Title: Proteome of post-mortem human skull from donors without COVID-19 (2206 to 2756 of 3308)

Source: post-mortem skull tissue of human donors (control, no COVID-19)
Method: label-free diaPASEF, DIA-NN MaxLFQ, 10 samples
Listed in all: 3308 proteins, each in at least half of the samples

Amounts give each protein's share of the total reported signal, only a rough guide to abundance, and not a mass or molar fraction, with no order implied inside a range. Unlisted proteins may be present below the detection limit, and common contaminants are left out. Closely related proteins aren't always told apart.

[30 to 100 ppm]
symbol	protein_name
ACOT7	Cytosolic acyl coenzyme A thioester hydrolase
ACTR1A	Alpha-centractin
ADAM10	Disintegrin and metalloproteinase domain-containing protein 10
AKR7A2	Aflatoxin B1 aldehyde reductase member 2
AP1G2	AP-1 complex subunit gamma-like 2
APOC3	Apolipoprotein C-III
ARAF	Serine/threonine-protein kinase A-Raf
ATP13A1	Endoplasmic reticulum transmembrane helix translocase
ATP1A2	Sodium/potassium-transporting ATPase subunit alpha-2
ATP6V0D1	V-type proton ATPase subunit d 1
ATP6V1G1	V-type proton ATPase subunit G 1
BCAM	Basal cell adhesion molecule
BID	BH3-interacting domain death agonist
C11orf68	UPF0696 protein C11orf68
C1QBP	Complement component 1 Q subcomponent-binding protein, mitochondrial
CA4	Carbonic anhydrase 4
CAMK2D	Calcium/calmodulin-dependent protein kinase type II subunit delta
CD33	Myeloid cell surface antigen CD33
CDK2	Cyclin-dependent kinase 2
CELF2	CUGBP Elav-like family member 2
CFHR2	Complement factor H-related protein 2
CLCN6	H(+)/Cl(-) exchange transporter 6
CLTA	Clathrin light chain A
COMMD10	COMM domain-containing protein 10
COPS7A	COP9 signalosome complex subunit 7a
COQ8A	Atypical kinase COQ8A, mitochondrial
CPSF3	Cleavage and polyadenylation specificity factor subunit 3
CPSF7	Cleavage and polyadenylation specificity factor subunit 7
CPZ	Carboxypeptidase Z
CRTAP	Cartilage-associated protein
CSNK1A1	Casein kinase I isoform alpha
CYB5A	Cytochrome b5
DCUN1D1	DCN1-like protein 1
DDB2	DNA damage-binding protein 2
DDX47	Probable ATP-dependent RNA helicase DDX47
DDX60	Probable ATP-dependent RNA helicase DDX60
DHRS4	Dehydrogenase/reductase SDR family member 4
DHTKD1	2-oxoadipate dehydrogenase complex component E1
DNAJB4	DnaJ homolog subfamily B member 4
DNAJB6	DnaJ homolog subfamily B member 6
DOCK5	Dedicator of cytokinesis protein 5
DOK3	Docking protein 3
DSTN	Destrin
DUS3L	tRNA-dihydrouridine(47) synthase [NAD(P)(+)]-like
EEF1E1	Eukaryotic translation elongation factor 1 epsilon-1
EMILIN2	EMILIN-2
ENGASE	Cytosolic endo-beta-N-acetylglucosaminidase
ENPP2	Autotaxin
ERGIC3	Endoplasmic reticulum-Golgi intermediate compartment protein 3
ETFDH	Electron transfer flavoprotein-ubiquinone oxidoreductase, mitochondrial
ETHE1	Persulfide dioxygenase ETHE1, mitochondrial
FAHD2A	Oxaloacetate tautomerase FAHD2A, mitochondrial
FAM120A	Constitutive coactivator of PPAR-gamma-like protein 1
FARP1	FERM, ARHGEF and pleckstrin domain-containing protein 1
FBLN5	Fibulin-5
FBP1	Fructose-1,6-bisphosphatase 1
FGL1	Fibrinogen-like protein 1
FKBP9	Peptidyl-prolyl cis-trans isomerase FKBP9
FLAD1	FAD synthase
GBA1	Lysosomal acid glucosylceramidase
GFM1	Elongation factor G, mitochondrial
GLRX	Glutaredoxin-1
GMPR	GMP reductase 1
GMPS	GMP synthase [glutamine-hydrolyzing]
GNAI2	Guanine nucleotide-binding protein G(i) subunit alpha-2
GOLPH3L	Golgi phosphoprotein 3-like
GPHN	Gephyrin
GPNMB	Transmembrane glycoprotein NMB
GPX4	Phospholipid hydroperoxide glutathione peroxidase GPX4
GRHPR	Glyoxylate reductase/hydroxypyruvate reductase
GSPT1	Eukaryotic peptide chain release factor GTP-binding subunit ERF3A
GZMA	Granzyme A
HAAO	3-hydroxyanthranilate 3,4-dioxygenase
HDDC2	5'-deoxynucleotidase HDDC2
HDGF	Hepatoma-derived growth factor
HECTD1	E3 ubiquitin-protein ligase HECTD1
HGS	Hepatocyte growth factor-regulated tyrosine kinase substrate
HSD17B12	Very-long-chain 3-oxoacyl-CoA reductase
HSDL2	Hydroxysteroid dehydrogenase-like protein 2
IDH3G	Isocitrate dehydrogenase [NAD] subunit gamma, mitochondrial
IGHE	Immunoglobulin heavy constant epsilon
IGHV1-24	Immunoglobulin heavy variable 1-24
IGHV2-70	Immunoglobulin heavy variable 2-70
IGKV2-40/IGKV2D-40	Immunoglobulin kappa variable 2-40
IPO5	Importin-5
ITM2B	Integral membrane protein 2B
IVD	Isovaleryl-CoA dehydrogenase, mitochondrial
KBTBD11	Kelch repeat and BTB domain-containing protein 11
KIAA1217	Sickle tail protein homolog
LACTB	Serine beta-lactamase-like protein LACTB, mitochondrial
LAMA2	Laminin subunit alpha-2
LILRB5	Leukocyte immunoglobulin-like receptor subfamily B member 5
LMAN2L	VIP36-like protein
LTC4S	Leukotriene C4 synthase
MACROH2A2	Core histone macro-H2A.2
MAN2C1	Alpha-mannosidase 2C1
MAP1B	Microtubule-associated protein 1B
MATN1	Matrilin-1
MBP	Myelin basic protein
MCCC1	Methylcrotonoyl-CoA carboxylase subunit alpha, mitochondrial
MFSD10	Major facilitator superfamily domain-containing protein 10
MICALL1	MICAL-like protein 1
MMS19	MMS19 nucleotide excision repair protein homolog
MORC3	MORC family CW-type zinc finger protein 3
MRPL19	Large ribosomal subunit protein bL19m
MRPL21	Large ribosomal subunit protein bL21m
MRPL24	Large ribosomal subunit protein uL24m
MRPL50	Large ribosomal subunit protein mL50
MSRA	Mitochondrial peptide methionine sulfoxide reductase
MT-ND5	NADH-ubiquinone oxidoreductase chain 5
MYDGF	Myeloid-derived growth factor
MYL3	Myosin light chain 3
NADK2	NAD kinase 2, mitochondrial
NCBP1	Nuclear cap-binding protein subunit 1
NDUFB10	NADH dehydrogenase [ubiquinone] 1 beta subcomplex subunit 10
NDUFC2	NADH dehydrogenase [ubiquinone] 1 subunit C2
NLRX1	NLR family member X1
NPC1	NPC intracellular cholesterol transporter 1
NUDCD2	NudC domain-containing protein 2
OGFR	Opioid growth factor receptor
OPA1	Dynamin-like GTPase OPA1, mitochondrial
PAIP1	Polyadenylate-binding protein-interacting protein 1
PDCD5	Programmed cell death protein 5
PDLIM1	PDZ and LIM domain protein 1
PDXDC1	Pyridoxal-dependent decarboxylase domain-containing protein 1
PFDN5	Prefoldin subunit 5
PIBF1	Progesterone-induced-blocking factor 1
PKN1	Serine/threonine-protein kinase N1
PLOD1	Procollagen-lysine,2-oxoglutarate 5-dioxygenase 1
POLR2H	DNA-directed RNA polymerases I, II, and III subunit RPABC3
PPID	Peptidyl-prolyl cis-trans isomerase D
PRAF2	PRA1 family protein 2
PRPF6	Pre-mRNA-processing factor 6
PRSS57	Serine protease 57
PSMF1	Proteasome inhibitor PI31 subunit
PTER	N-acetyltaurine hydrolase
PUS1	Pseudouridylate synthase 1 homolog
QPRT	Nicotinate-nucleotide pyrophosphorylase [carboxylating]
RAB3GAP2	Rab3 GTPase-activating protein non-catalytic subunit
RARRES2	Retinoic acid receptor responder protein 2
RCN1	Reticulocalbin-1
REG1A	Lithostathine-1-alpha
RETSAT	All-trans-retinol 13,14-reductase
RHOT1	Mitochondrial Rho GTPase 1
RILP	Rab-interacting lysosomal protein
RO60	RNA-binding protein RO60
RPS23	Small ribosomal subunit protein uS12
RTCA	RNA 3'-terminal phosphate cyclase
RTRAF	RNA transcription, translation and transport factor protein
SDF2L1	Stromal cell-derived factor 2-like protein 1
SELENOO	Protein adenylyltransferase SelO, mitochondrial
SEPHS1	Selenide, water dikinase 1
SEPTIN8	Septin-8
SERBP1	SERPINE1 mRNA-binding protein 1
SH3GL1	Endophilin-A2
SH3GLB1	Endophilin-B1
SHBG	Sex hormone-binding globulin
SIRPA	Tyrosine-protein phosphatase non-receptor type substrate 1
SLC25A20	Mitochondrial carnitine/acylcarnitine carrier protein
SLC25A4	ADP/ATP translocase 1
SPPL2A	Signal peptide peptidase-like 2A
SSH3	Protein phosphatase Slingshot homolog 3
STX7	Syntaxin-7
SWAP70	Switch-associated protein 70
TBC1D10B	TBC1 domain family member 10B
TBC1D10C	Carabin
THEMIS2	Protein THEMIS2
TM9SF2	Transmembrane 9 superfamily member 2
TMED1	Transmembrane emp24 domain-containing protein 1
TMED2	Transmembrane emp24 domain-containing protein 2
TMED7	Transmembrane emp24 domain-containing protein 7
TMT1A	Thiol S-methyltransferase TMT1A
TMX4	Thioredoxin-related transmembrane protein 4
TRAPPC1	Trafficking protein particle complex subunit 1
TRIM10	Tripartite motif-containing protein 10
TRIM21	E3 ubiquitin-protein ligase TRIM21
TSNAX	Translin-associated protein X
TUBG1	Tubulin gamma-1 chain
TXNRD1	Thioredoxin reductase 1, cytoplasmic
TYMP	Thymidine phosphorylase
UAP1L1	UDP-N-acetylhexosamine pyrophosphorylase-like protein 1
UQCRB	Cytochrome b-c1 complex subunit 7
USP9Y/USP9X	Ubiquitin carboxyl-terminal hydrolase 9Y
VASN	Vasorin
VPS16	Vacuolar protein sorting-associated protein 16 homolog
VPS29	Vacuolar protein sorting-associated protein 29
VPS36	Vacuolar protein-sorting-associated protein 36
VTI1A	Vesicle transport through interaction with t-SNAREs homolog 1A
WDR44	WD repeat-containing protein 44
XAB2	Pre-mRNA-splicing factor SYF1
XPNPEP1	Xaa-Pro aminopeptidase 1

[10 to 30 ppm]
symbol	protein
ABCF3	ATP-binding cassette sub-family F member 3
ABHD10	Palmitoyl-protein thioesterase ABHD10, mitochondrial
ABHD11	sn-1-specific diacylglycerol lipase ABHD11
ABHD16A	Phosphatidylserine lipase ABHD16A
ABHD5	1-acylglycerol-3-phosphate O-acyltransferase ABHD5
ABI1	Abl interactor 1
ABI3	ABI gene family member 3
ACOX1	Peroxisomal acyl-coenzyme A oxidase 1
ACSF2	Medium-chain acyl-CoA ligase ACSF2, mitochondrial
ACSF3	Malonate--CoA ligase ACSF3, mitochondrial
ACSS3	Acyl-CoA synthetase short-chain family member 3, mitochondrial
ADAR	Double-stranded RNA-specific adenosine deaminase
ADPGK	ADP-dependent glucokinase
AGO1	Protein argonaute-1
AGO2	Protein argonaute-2
AHSA1	Activator of 90 kDa heat shock protein ATPase homolog 1
AKAP17A	A-kinase anchor protein 17A
ALCAM	CD166 antigen
ANAPC1	Anaphase-promoting complex subunit 1
ANKRD13A	Ankyrin repeat domain-containing protein 13A
ANTXR2	Anthrax toxin receptor 2
AOX1	Aldehyde oxidase
APBB1IP	Amyloid beta A4 precursor protein-binding family B member 1-interacting protein
APEX1	DNA repair nuclease/redox regulator APEX1
APOBEC3B	DNA dC->dU-editing enzyme APOBEC-3B
ARFGAP2	ADP-ribosylation factor GTPase-activating protein 2
ARFGEF2	Brefeldin A-inhibited guanine nucleotide-exchange protein 2
ARHGAP9	Rho GTPase-activating protein 9
ARL1	ADP-ribosylation factor-like protein 1
ARL8A/ARL8B	ADP-ribosylation factor-like protein 8A
ARMC8	Armadillo repeat-containing protein 8
ARPC1A	Actin-related protein 2/3 complex subunit 1A
ASMTL	Probable bifunctional dTTP/UTP pyrophosphatase/methyltransferase protein
ATP1B1	Sodium/potassium-transporting ATPase subunit beta-1
ATP2A3	Sarcoplasmic/endoplasmic reticulum calcium ATPase 3
ATP5MG	ATP synthase F(0) complex subunit g, mitochondrial
ATP6V0A1	V-type proton ATPase 116 kDa subunit a 1
AUH	Methylglutaconyl-CoA hydratase, mitochondrial
B3GALT6	Beta-1,3-galactosyltransferase 6
BAZ1A	Bromodomain adjacent to zinc finger domain protein 1A
BCAT2	Branched-chain-amino-acid aminotransferase, mitochondrial
BHMT	Betaine--homocysteine S-methyltransferase 1
BLOC1S5	Biogenesis of lysosome-related organelles complex 1 subunit 5
BORCS7	BLOC-1-related complex subunit 7
BTD	Biotinidase
C1QTNF3	Complement C1q tumor necrosis factor-related protein 3
CALCOCO1	Calcium-binding and coiled-coil domain-containing protein 1
CAMK2G	Calcium/calmodulin-dependent protein kinase type II subunit gamma
CARD19	Caspase recruitment domain-containing protein 19
CCN5	CCN family member 5
CD163L1	Scavenger receptor cysteine-rich type 1 protein M160
CD200	OX-2 membrane glycoprotein
CD38	ADP-ribosyl cyclase/cyclic ADP-ribose hydrolase 1
CD55	Complement decay-accelerating factor
CD74	HLA class II histocompatibility antigen gamma chain
CDC23	Cell division cycle protein 23 homolog
CDC42BPB	Serine/threonine-protein kinase MRCK beta
CDK11B/CDK11A	Cyclin-dependent kinase 11B
CDK9	Cyclin-dependent kinase 9
CEBPE	CCAAT/enhancer-binding protein epsilon
CERT1	Ceramide transfer protein
CHST13	Carbohydrate sulfotransferase 13
CLP1	Polyribonucleotide 5'-hydroxyl-kinase Clp1
CLPB	Mitochondrial disaggregase
CLTB	Clathrin light chain B
CNN2	Calponin-2
CNRIP1	CB1 cannabinoid receptor-interacting protein 1
COG3	Conserved oligomeric Golgi complex subunit 3
COPS7B	COP9 signalosome complex subunit 7b
CPPED1	Serine/threonine-protein phosphatase CPPED1
CPSF2	Cleavage and polyadenylation specificity factor subunit 2
CPT1A	Carnitine O-palmitoyltransferase 1, liver isoform
CRK	Adapter molecule crk
CRNKL1	Crooked neck-like protein 1
CSGALNACT2	Chondroitin sulfate N-acetylgalactosaminyltransferase 2
CTBP2	C-terminal-binding protein 2
CUTC	Copper homeostasis protein cutC homolog
CWC22	Pre-mRNA-splicing factor CWC22 homolog
CYP1B1	Cytochrome P450 1B1
CYP4F3	Cytochrome P450 4F3
DCAF8	DDB1- and CUL4-associated factor 8
DCTD	Deoxycytidylate deaminase
DCTPP1	dCTP pyrophosphatase 1
DHFR	Dihydrofolate reductase
DIS3L2	DIS3-like exonuclease 2
DNASE2	Deoxyribonuclease-2-alpha
DOK2	Docking protein 2
DPYD	Dihydropyrimidine dehydrogenase [NADP(+)]
DTD1	D-aminoacyl-tRNA deacylase 1
DTNBP1	Dysbindin
EIF2AK4	eIF-2-alpha kinase GCN2
EIF2B1	Translation initiation factor eIF2B subunit alpha
EIF3M	Eukaryotic translation initiation factor 3 subunit M
EIF5	Eukaryotic translation initiation factor 5
EIF5B	Eukaryotic translation initiation factor 5B
EIF6	Eukaryotic translation initiation factor 6
ELP2	Elongator complex protein 2
EMC2	ER membrane protein complex subunit 2
ENPP1	Ectonucleotide pyrophosphatase/phosphodiesterase family member 1
ENPP4	Bis(5'-adenosyl)-triphosphatase ENPP4
EPB41L3	Band 4.1-like protein 3
EPS15	Epidermal growth factor receptor substrate 15
EPS15L1	Epidermal growth factor receptor substrate 15-like 1
ERMP1	Endoplasmic reticulum metallopeptidase 1
ESD	S-formylglutathione hydrolase
EVL	Ena/VASP-like protein
FAF2	FAS-associated factor 2
FECH	Ferrochelatase, mitochondrial
FEN1	Flap endonuclease 1
FES	Tyrosine-protein kinase Fes/Fps
FGR	Tyrosine-protein kinase Fgr
FIS1	Mitochondrial fission 1 protein
FKBP10	Peptidyl-prolyl cis-trans isomerase FKBP10
FMR1	Fragile X messenger ribonucleoprotein 1
FTO	Alpha-ketoglutarate-dependent dioxygenase FTO
G3BP1	Ras GTPase-activating protein-binding protein 1
GAK	Cyclin-G-associated kinase
GALC	Galactocerebrosidase
GCHFR	GTP cyclohydrolase 1 feedback regulatory protein
GCLM	Glutamate--cysteine ligase regulatory subunit
GID8	Glucose-induced degradation protein 8 homolog
GIT2	ARF GTPase-activating protein GIT2
GMFB	Glia maturation factor beta
GNB1	Guanine nucleotide-binding protein G(I)/G(S)/G(T) subunit beta-1
GNL1	Guanine nucleotide-binding protein-like 1
GNS	N-acetylglucosamine-6-sulfatase
GOLGA3	Golgin subfamily A member 3
GOLM2	Protein GOLM2
GSTT1	Glutathione S-transferase theta-1
GTF3C1	General transcription factor 3C polypeptide 1
GTF3C5	General transcription factor 3C polypeptide 5
GTPBP1	GTP-binding protein 1
HBS1L	HBS1-like protein
HDAC6	Protein deacetylase HDAC6
HDHD2	Haloacid dehalogenase-like hydrolase domain-containing protein 2
HIBCH	3-hydroxyisobutyryl-CoA hydrolase, mitochondrial
HNRNPA0	Heterogeneous nuclear ribonucleoprotein A0
HNRNPF	Heterogeneous nuclear ribonucleoprotein F
HSD17B11	Estradiol 17-beta-dehydrogenase 11
HSD17B8	(3R)-3-hydroxyacyl-CoA dehydrogenase
HSDL1	Inactive hydroxysteroid dehydrogenase-like protein 1
HTT	Huntingtin
IAH1	Isoamyl acetate-hydrolyzing esterase 1 homolog
IARS2	Isoleucine--tRNA ligase, mitochondrial
IBA57	Iron-sulfur cluster assembly factor IBA57, mitochondrial
ICAM3	Intercellular adhesion molecule 3
IDH3B	Isocitrate dehydrogenase [NAD] subunit beta, mitochondrial
IFI16	Gamma-interferon-inducible protein 16
IGHV1-3	Immunoglobulin heavy variable 1-3
IGHV3-43	Immunoglobulin heavy variable 3-43
IGKV1-16	Immunoglobulin kappa variable 1-16
IGKV2D-29/IGKV2-29	Immunoglobulin kappa variable 2D-29
IKBKB	Inhibitor of nuclear factor kappa-B kinase subunit beta
ILKAP	Integrin-linked kinase-associated serine/threonine phosphatase 2C
INTS11	Integrator complex subunit 11
INTS3	Integrator complex subunit 3
INTS9	Integrator complex subunit 9
IPO7	Importin-7
IRAK1	Interleukin-1 receptor-associated kinase 1
ISG15	Ubiquitin-like protein ISG15
ISOC2	Isochorismatase domain-containing protein 2
IST1	IST1 homolog
ITGA5	Integrin alpha-5
ITGB5	Integrin beta-5
JUP	Junction plakoglobin
KANK2	KN motif and ankyrin repeat domain-containing protein 2
KHDRBS1	KH domain-containing, RNA-binding, signal transduction-associated protein 1
KIAA0930	Uncharacterized protein KIAA0930
KTN1	Kinectin
KYAT3	Kynurenine--oxoglutarate transaminase 3
LARP1	La-related protein 1
LDHAL6B	L-lactate dehydrogenase A-like 6B
LYRM4	LYR motif-containing protein 4
MAD1L1	Mitotic spindle assembly checkpoint protein MAD1
MAP2K1	Dual specificity mitogen-activated protein kinase kinase 1
MCCC2	Methylcrotonoyl-CoA carboxylase beta chain, mitochondrial
MESD	LRP chaperone MESD
MFAP5	Microfibrillar-associated protein 5
MGAT2	Alpha-1,6-mannosyl-glycoprotein 2-beta-N-acetylglucosaminyltransferase
MIA3	Transport and Golgi organization protein 1 homolog
MMRN2	Multimerin-2
MON1B	Vacuolar fusion protein MON1 homolog B
MON2	Protein MON2 homolog
MPEG1	Macrophage-expressed gene 1 protein
MPG	DNA-3-methyladenine glycosylase
MRE11	Double-strand break repair protein MRE11
MRPL22	Large ribosomal subunit protein uL22m
MRPL44	Large ribosomal subunit protein mL44
MRPS14	Small ribosomal subunit protein uS14m
MRPS22	Small ribosomal subunit protein mS22
MRPS23	Small ribosomal subunit protein mS23
MTSS1	Protein MTSS 1
MYD88	Myeloid differentiation primary response protein MyD88
MYH1/MYH2	Myosin-1
MYL6B	Myosin light chain 6B
MYO9B	Unconventional myosin-IXb
NAA10	N-alpha-acetyltransferase 10
NACA	Nascent polypeptide-associated complex subunit alpha, muscle-specific form
NAGLU	Alpha-N-acetylglucosaminidase
NAIP	Baculoviral IAP repeat-containing protein 1
NCAPD2	Condensin complex subunit 1
NCKIPSD	NCK-interacting protein with SH3 domain
NDEL1	Nuclear distribution protein nudE-like 1
NDUFAF3	NADH dehydrogenase [ubiquinone] 1 alpha subcomplex assembly factor 3
NDUFS5	NADH dehydrogenase [ubiquinone] iron-sulfur protein 5
NEFL	Neurofilament light polypeptide
NEK7	Serine/threonine-protein kinase Nek7
NELFB	Negative elongation factor B
NES	Nestin
NIBAN1	Protein Niban 1
NIF3L1	NIF3-like protein 1
NLRC4	NLR family CARD domain-containing protein 4
NMNAT3	Nicotinamide/nicotinic acid mononucleotide adenylyltransferase 3
NOLC1	Nucleolar and coiled-body phosphoprotein 1
NPL	N-acetylneuraminate lyase
NQO2	Ribosyldihydronicotinamide dehydrogenase [quinone]
NT5C	5'(3')-deoxyribonucleotidase, cytosolic type
NUDT16L1	Tudor-interacting repair regulator protein
NUDT3	Diphosphoinositol polyphosphate phosphohydrolase 1
NUP155	Nuclear pore complex protein Nup155
NUP214	Nuclear pore complex protein Nup214
NUP62	Nuclear pore glycoprotein p62
OSTM1	Osteopetrosis-associated transmembrane protein 1
OTULIN	Ubiquitin thioesterase otulin
PABPC4	Polyadenylate-binding protein 4
PADI4	Protein-arginine deiminase type-4
PARP10	Protein mono-ADP-ribosyltransferase PARP10
PCCA	Propionyl-CoA carboxylase alpha chain, mitochondrial
PCYOX1L	Prenylcysteine oxidase 1-like
PCYT1A	Choline-phosphate cytidylyltransferase A
PDLIM2	PDZ and LIM domain protein 2
PDPR	Pyruvate dehydrogenase phosphatase regulatory subunit, mitochondrial
PEAK3	Protein PEAK3
PELO	Protein pelota homolog
PIK3CG	Phosphatidylinositol 4,5-bisphosphate 3-kinase catalytic subunit gamma isoform
PIK3R4	Phosphoinositide 3-kinase regulatory subunit 4
PITRM1	Presequence protease, mitochondrial
PLBD2	Putative phospholipase B-like 2
PLCB3	1-phosphatidylinositol 4,5-bisphosphate phosphodiesterase beta-3
PLSCR1	Phospholipid scramblase 1
PNPLA6	Patatin-like phospholipase domain-containing protein 6
POGLUT1	Protein O-glucosyltransferase 1
POLR2C	DNA-directed RNA polymerase II subunit RPB3
PON1	Serum paraoxonase/arylesterase 1
PPIE	Peptidyl-prolyl cis-trans isomerase E
PPIH	Peptidyl-prolyl cis-trans isomerase H
PPOX	Protoporphyrinogen oxidase
PRPF3	U4/U6 small nuclear ribonucleoprotein Prp3
PRPF31	U4/U6 small nuclear ribonucleoprotein Prp31
PRPF38A	Pre-mRNA-splicing factor 38A
PRXL2A	Peroxiredoxin-like 2A
PSME3	Proteasome activator complex subunit 3
PTBP2	Polypyrimidine tract-binding protein 2
PTCD3	Small ribosomal subunit protein mS39
PTDSS1	Phosphatidylserine synthase 1
PTPRE	Receptor-type tyrosine-protein phosphatase epsilon
PTPRJ	Receptor-type tyrosine-protein phosphatase eta
PWP2	Periodic tryptophan protein 2 homolog
QDPR	Dihydropteridine reductase
RAB11FIP1	Rab11 family-interacting protein 1
RAB13	Ras-related protein Rab-13
RAB3IL1	Guanine nucleotide exchange factor for Rab-3A
RAB5C	Ras-related protein Rab-5C
RAB8B	Ras-related protein Rab-8B
RAC1	Ras-related C3 botulinum toxin substrate 1
RBKS	Ribokinase
RBM4	RNA-binding protein 4
RBMXL1	RNA binding motif protein, X-linked-like-1
RDH11	Retinol dehydrogenase 11
RHOB	Rho-related GTP-binding protein RhoB
RIPOR2	Rho family-interacting cell polarization regulator 2
RMDN3	Regulator of microtubule dynamics protein 3
RNASE4	Ribonuclease 4
RNASEH2C	Ribonuclease H2 subunit C
RPL22	Large ribosomal subunit protein eL22
RPL9	Large ribosomal subunit protein uL6
RPP30	Ribonuclease P protein subunit p30
RPS12	Small ribosomal subunit protein eS12
RPS6KA4	Ribosomal protein S6 kinase alpha-4
RRAS2	Ras-related protein R-Ras2
S100A13	Protein S100-A13
SAFB2	Scaffold attachment factor B2
SCFD1	Sec1 family domain-containing protein 1
SCIN	Scinderin
SCO1	Protein SCO1 homolog, mitochondrial
SDCBP	Syntenin-1
SDHB	Succinate dehydrogenase [ubiquinone] iron-sulfur subunit, mitochondrial
SDR39U1	Epimerase family protein SDR39U1
SEC24B	Protein transport protein Sec24B
SEPTIN9	Septin-9
SERPINE1	Plasminogen activator inhibitor 1
SFXN3	Sideroflexin-3
SGK3	Serine/threonine-protein kinase Sgk3
SHMT1	Serine hydroxymethyltransferase, cytosolic
SKIC2	Superkiller complex protein 2
SLC16A3	Monocarboxylate transporter 4
SLC44A1	Choline transporter-like protein 1
SLC7A1	High affinity cationic amino acid transporter 1
SMAP2	Stromal membrane-associated protein 2
SNU13	NHP2-like protein 1
SNX20	Sorting nexin-20
SP110	Sp110 nuclear body protein
SPAG9	C-Jun-amino-terminal kinase-interacting protein 4
SRXN1	Sulfiredoxin-1
STAB2	Stabilin-2
STIM1	Stromal interaction molecule 1
STK11IP	Serine/threonine-protein kinase 11-interacting protein
STK4	Serine/threonine-protein kinase 4
STRN3	Striatin-3
SUCLG2	Succinate--CoA ligase [GDP-forming] subunit beta, mitochondrial
SYK	Tyrosine-protein kinase SYK
SYPL1	Synaptophysin-like protein 1
TAP2	Antigen peptide transporter 2
TAPBP	Tapasin
TBC1D10A	TBC1 domain family member 10A
TBC1D17	TBC1 domain family member 17
TBCD	Tubulin-specific chaperone D
TCEA1	Transcription elongation factor A protein 1
TECR	Very-long-chain enoyl-CoA reductase
TEX10	Testis-expressed protein 10
TG	Thyroglobulin
TGFB1I1	Transforming growth factor beta-1-induced transcript 1 protein
THOC1	THO complex subunit 1
TIA1	Cytotoxic granule associated RNA binding protein TIA1
TIMM8B	Mitochondrial import inner membrane translocase subunit Tim8 B
TJP2	Tight junction protein 2
TLR2	Toll-like receptor 2
TMEM33	Transmembrane protein 33
TMPO	Lamina-associated polypeptide 2, isoform alpha
TNNI1	Troponin I, slow skeletal muscle
TNPO1	Transportin-1
TNS2	Tensin-2
TOE1	Target of EGR1 protein 1
TOR1B	Torsin-1B
TOR2A	Torsin-2A
TPT1	Translationally-controlled tumor protein
TRADD	Tumor necrosis factor receptor type 1-associated DEATH domain protein
TRAM1	Translocating chain-associated membrane protein 1
TRIM14	Tripartite motif-containing protein 14
TRMT6	tRNA (adenine(58)-N(1))-methyltransferase non-catalytic subunit TRM6
TRNT1	CCA tRNA nucleotidyltransferase 1, mitochondrial
TSG101	Tumor susceptibility gene 101 protein
TSR1	Pre-rRNA-processing protein TSR1 homolog
TTC38	Tetratricopeptide repeat protein 38
TUBGCP4	Gamma-tubulin complex component 4
TWF2	Twinfilin-2
UBA7	Ubiquitin-like modifier-activating enzyme 7
UBXN6	UBX domain-containing protein 6
UFC1	Ubiquitin-fold modifier-conjugating enzyme 1
UFM1	Ubiquitin-fold modifier 1
UPF2	Regulator of nonsense transcripts 2
UQCR10	Cytochrome b-c1 complex subunit 9
USE1	Vesicle transport protein USE1
USP10	Ubiquitin carboxyl-terminal hydrolase 10
USP47	Ubiquitin carboxyl-terminal hydrolase 47
WDR18	WD repeat-containing protein 18
WFS1	Wolframin
YES1/LYN/HCK/…	Tyrosine-protein kinase Yes
YTHDC2	3'-5' RNA helicase YTHDC2
YY1	Transcriptional repressor protein YY1